Emcn – Endomucin, Rattus norvegicus

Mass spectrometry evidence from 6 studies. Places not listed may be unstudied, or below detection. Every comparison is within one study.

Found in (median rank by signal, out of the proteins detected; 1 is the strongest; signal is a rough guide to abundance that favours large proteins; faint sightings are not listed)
  glomerulus [#1600 of 6200 (1 study)]
  kidney tubules [#2800 of 5900 (1 study)]
  heart [#3500 of 6700 (1 study)]
  primitive heart tube [#4900 of 7100 (1 study)]

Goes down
  bronchopulmonary dysplasia model with vehicle vs sham [lungs of neonatal rats]: quantified only in Sham (n=6)
  6 h after oleic acid vs before treatment [lung tissue of rats]: 1.9x (n=3)
  24 h after oleic acid vs before treatment [lung tissue of rats]: 2x (n=3)

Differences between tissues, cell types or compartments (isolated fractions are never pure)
  tubules vs glomeruli, after ex vivo perifusion [Rattus norvegicus]: 3.2x lower (n=3)

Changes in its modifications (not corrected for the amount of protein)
  S226 phosphorylation (Q6AY82): cyclosporine A (3 weeks) vs saline vehicle [kidney of Wistar rats]: 1.9x lower (n=4)
  S243 phosphorylation (Q6AY82): cyclosporine A (3 days) vs saline vehicle [kidney of Wistar rats]: 1.4x higher (n=4)
  T212 phosphorylation (Q6AY82): cyclosporine A (3 weeks) vs saline vehicle [kidney of Wistar rats]: 1.7x lower (n=4)